Oryza sativa LOC_Os03g24580 (ER membrane protein complex subunit 4)

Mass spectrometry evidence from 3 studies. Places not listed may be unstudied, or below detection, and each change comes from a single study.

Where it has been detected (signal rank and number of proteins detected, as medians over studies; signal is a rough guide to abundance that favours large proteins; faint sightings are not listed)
* leaf (Oryza sativa with Magnaporthe oryzae): #520 of 2300 (1 study)
* anther: #1200 of 2000 (1 study)
* leaf: #3800 of 6600 (2 studies, 610 to 6900)